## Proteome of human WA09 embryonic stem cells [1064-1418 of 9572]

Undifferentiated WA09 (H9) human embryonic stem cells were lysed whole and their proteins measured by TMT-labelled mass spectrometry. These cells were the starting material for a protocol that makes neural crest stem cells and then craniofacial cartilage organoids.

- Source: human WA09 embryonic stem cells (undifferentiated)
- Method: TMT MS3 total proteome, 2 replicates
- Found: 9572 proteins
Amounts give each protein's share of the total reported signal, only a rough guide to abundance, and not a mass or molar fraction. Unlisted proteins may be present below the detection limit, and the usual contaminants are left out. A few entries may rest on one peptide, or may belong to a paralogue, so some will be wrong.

rank	symbol	amount (%)
1064	AP1G1	0.025
1065	VBP1	0.025
1066	EWSR1	0.025
1067	FUBP3	0.025
1068	SWAP70	0.025
1069	SOD1	0.025
1070	XRCC1	0.025
1071	ASH2L	0.025
1072	DDX6	0.025
1073	RAB3GAP1	0.025
1074	POR	0.025
1075	ZMYM2	0.025
1076	WDR18	0.024
1077	C19orf53	0.024
1078	MPHOSPH10	0.024
1079	AGPS	0.024
1080	CCNB1	0.024
1081	PRPF4	0.024
1082	ARID3A	0.024
1083	PRPF19	0.024
1084	EDC4	0.024
1085	TMPO	0.024
1086	THOP1	0.024
1087	COX6B1	0.024
1088	EIF3D	0.024
1089	UTP6	0.024
1090	DHX29	0.024
1091	PACSIN2	0.024
1092	NUP160	0.024
1093	TLE4	0.024
1094	HMGN2	0.024
1095	CCDC124	0.024
1096	ME2	0.024
1097	CROCC	0.024
1098	LARP7	0.024
1099	SRSF6	0.024
1100	NUTF2	0.024
1101	NAP1L1	0.024
1102	DDX41	0.024
1103	PSMB1	0.024
1104	UBE2I	0.024
1105	CHAF1A	0.024
1106	ACSL4	0.024
1107	ACTR2	0.024
1108	NAE1	0.024
1109	TPM1	0.024
1110	HP1BP3	0.024
1111	NUCKS1	0.024
1112	NUSAP1	0.024
1113	HIBCH	0.024
1114	PRDX2	0.024
1115	PRMT5	0.024
1116	DKC1	0.024
1117	MYO9B	0.024
1118	OTUB1	0.024
1119	UBE3A	0.024
1120	RPL35	0.024
1121	CCDC6	0.024
1122	USP14	0.024
1123	SLC25A3	0.024
1124	PPP1R10	0.024
1125	RPS26	0.024
1126	AS3MT	0.024
1127	EHMT1	0.024
1128	MGME1	0.024
1129	UBXN7	0.023
1130	CHD1L	0.023
1131	AKR1B1	0.023
1132	LUZP1	0.023
1133	XPO5	0.023
1134	DLGAP5	0.023
1135	UTRN	0.023
1136	UBA3	0.023
1137	PIN4	0.023
1138	DSG2	0.023
1139	KIF5A	0.023
1140	SNRPA1	0.023
1141	DNAJB6	0.023
1142	PPP2R1B	0.023
1143	CNPY3	0.023
1144	OGDH	0.023
1145	ARID2	0.023
1146	TUBB4B	0.023
1147	PTPN1	0.023
1148	ZMAT2	0.023
1149	ANP32B	0.023
1150	CBX2	0.023
1151	STAG2	0.023
1152	RBM15	0.023
1153	SCRIB	0.023
1154	UBE2M	0.023
1155	WDR3	0.023
1156	PTK2	0.023
1157	AMPD2	0.023
1158	ROCK1	0.023
1159	PFKM	0.023
1160	CDH2	0.023
1161	SNRNP40	0.023
1162	EFL1	0.023
1163	KIF4A	0.023
1164	SCPEP1	0.023
1165	ACTR3	0.023
1166	ATXN2	0.023
1167	EBNA1BP2	0.023
1168	RPL38	0.023
1169	ZRANB2	0.023
1170	CTPS2	0.023
1171	DCAF7	0.023
1172	AP2M1	0.023
1173	MESD	0.023
1174	ANKHD1	0.023
1175	AKAP9	0.023
1176	GALNT7	0.023
1177	DLD	0.023
1178	HMGN1	0.023
1179	PLBD2	0.023
1180	SCAF8	0.023
1181	NLRP2	0.023
1182	PRRC1	0.023
1183	CELF2	0.023
1184	PCYOX1	0.023
1185	XPC	0.023
1186	BTAF1	0.023
1187	BIRC6	0.023
1188	NSDHL	0.023
1189	SALL4	0.023
1190	MYL6B	0.023
1191	YWHAH	0.023
1192	CPSF1	0.023
1193	NUDT21	0.023
1194	CPT2	0.023
1195	ATF7IP	0.023
1196	PTPN23	0.023
1197	SRSF5	0.023
1198	SUCLG2	0.023
1199	TTN	0.023
1200	UBE2V1	0.023
1201	MAP7	0.023
1202	RANBP3	0.023
1203	CLASP2	0.023
1204	P4HA1	0.023
1205	PDHA1	0.023
1206	DNAJC9	0.023
1207	NSFL1C	0.023
1208	YARS2	0.023
1209	GSS	0.022
1210	YY1	0.022
1211	BTF3L4	0.022
1212	LONP1	0.022
1213	HMBS	0.022
1214	DCAF13	0.022
1215	ATP5F1C	0.022
1216	SSBP1	0.022
1217	DDX47	0.022
1218	TRIR	0.022
1219	SF3B6	0.022
1220	VPS35	0.022
1221	CYCS	0.022
1222	ATP6V1B2	0.022
1223	LBR	0.022
1224	NAV1	0.022
1225	SACM1L	0.022
1226	TXLNG	0.022
1227	LSM6	0.022
1228	KIN	0.022
1229	ACSL3	0.022
1230	ARPC2	0.022
1231	ELOB	0.022
1232	SURF6	0.022
1233	HGS	0.022
1234	EIF2AK2	0.022
1235	PUDP	0.022
1236	MRPL11	0.022
1237	SMARCAD1	0.022
1238	CORO1B	0.022
1239	HMGN3	0.022
1240	DAP3	0.022
1241	EIF2A	0.022
1242	LUC7L	0.022
1243	PTMS	0.022
1244	PTGES3	0.022
1245	CDC73	0.022
1246	ANLN	0.022
1247	FKBP10	0.022
1248	PNISR	0.022
1249	TCEA1	0.022
1250	TPM4	0.022
1251	APRT	0.022
1252	CPSF3	0.022
1253	SLIRP	0.022
1254	ORC3	0.022
1255	EIF4G3	0.022
1256	TSN	0.022
1257	GEMIN4	0.022
1258	PCBP3	0.022
1259	BOP1	0.022
1260	YTHDF2	0.022
1261	ARGLU1	0.022
1262	PTPA	0.022
1263	AKAP8	0.022
1264	TXNL1	0.022
1265	ERP44	0.022
1266	AGL	0.022
1267	IMPA1	0.022
1268	PDCD5	0.022
1269	ACOT7	0.022
1270	EIF2B1	0.022
1271	TRIM24	0.022
1272	ARHGAP35	0.022
1273	ALYREF	0.022
1274	CPSF6	0.022
1275	TUBB2A	0.022
1276	RCC1	0.022
1277	EIF3K	0.022
1278	PFDN1	0.022
1279	PRP4K	0.022
1280	ZC3HAV1	0.022
1281	SARS1	0.022
1282	AAMP	0.022
1283	YWHAG	0.022
1284	TOMM34	0.022
1285	MAP2K2	0.022
1286	NAA10	0.021
1287	ETFA	0.021
1288	CYRIB	0.021
1289	GLO1	0.021
1290	AP1M1	0.021
1291	SF3A2	0.021
1292	NDUFS1	0.021
1293	CHD3	0.021
1294	EIF3H	0.021
1295	OARD1	0.021
1296	HECTD1	0.021
1297	MED16	0.021
1298	SUCLG1	0.021
1299	PLCB3	0.021
1300	IST1	0.021
1301	PMPCB	0.021
1302	STAT1	0.021
1303	FANCI	0.021
1304	RNF214	0.021
1305	GDI1	0.021
1306	PLK1	0.021
1307	ENY2	0.021
1308	NOP14	0.021
1309	KIF15	0.021
1310	ACTL6A	0.021
1311	AK2	0.021
1312	CCDC88A	0.021
1313	PBDC1	0.021
1314	GJA1	0.021
1315	ATP6V1C1	0.021
1316	FADS2	0.021
1317	PRIM2	0.021
1318	NUDCD1	0.021
1319	PDK3	0.021
1320	SRPK1	0.021
1321	BUB1B	0.021
1322	NOL9	0.021
1323	SH3BGRL	0.021
1324	CDK1	0.021
1325	OAT	0.021
1326	MRPS31	0.021
1327	TTC1	0.021
1328	CPNE3	0.021
1329	FEN1	0.021
1330	TRIM2	0.021
1331	ATP5IF1	0.021
1332	MRTO4	0.021
1333	RECQL	0.021
1334	PTK7	0.021
1335	TOX4	0.021
1336	RPS6KA2	0.021
1337	PTPN13	0.021
1338	PYGB	0.021
1339	ARID3B	0.021
1340	CHAMP1	0.021
1341	POLR3A	0.021
1342	ESYT1	0.021
1343	CKB	0.021
1344	RNPS1	0.021
1345	ALDH9A1	0.021
1346	FLOT2	0.021
1347	MAP1S	0.021
1348	CTBP2	0.021
1349	POGLUT2	0.021
1350	CNOT3	0.021
1351	VDAC2	0.021
1352	CTNNBL1	0.021
1353	MRPS22	0.021
1354	NELFB	0.02
1355	PSMB7	0.02
1356	GOLGA2	0.02
1357	ASPH	0.02
1358	CHMP2B	0.02
1359	PIR	0.02
1360	GPS1	0.02
1361	PLEKHA5	0.02
1362	PPP2CB	0.02
1363	ALDH16A1	0.02
1364	DPYSL4	0.02
1365	TBC1D15	0.02
1366	CACYBP	0.02
1367	ALDH2	0.02
1368	POLD3	0.02
1369	MORC2	0.02
1370	GRSF1	0.02
1371	ARF1	0.02
1372	RPS28	0.02
1373	BRD2	0.02
1374	LASP1	0.02
1375	CLIC1	0.02
1376	SMNDC1	0.02
1377	PRDX6	0.02
1378	GPHN	0.02
1379	SRRM1	0.02
1380	ZW10	0.02
1381	GRHPR	0.02
1382	ANKMY2	0.02
1383	GGH	0.02
1384	ZNF512	0.02
1385	PTBP1	0.02
1386	IVD	0.02
1387	PITPNB	0.02
1388	ESF1	0.02
1389	CS	0.02
1390	GLA	0.02
1391	NDUFA4	0.02
1392	TUBB1	0.02
1393	KIF1B	0.02
1394	SEPTIN11	0.02
1395	PPID	0.02
1396	ERLIN1	0.02
1397	SRFBP1	0.02
1398	UBE2C	0.02
1399	PIP4K2B	0.02
1400	RCOR2	0.02
1401	CEMIP2	0.02
1402	GNB2	0.02
1403	CDK13	0.02
1404	NXF1	0.02
1405	EXOSC8	0.02
1406	GPX4	0.02
1407	PMPCA	0.02
1408	SNU13	0.02
1409	MRPL39	0.02
1410	ARHGEF2	0.02
1411	GSTP1	0.02
1412	PGM3	0.02
1413	PTPN11	0.02
1414	ARPC5	0.02
1415	EXOC4	0.02
1416	ACADVL	0.02
1417	CHMP1B	0.02
1418	PPM1B	0.02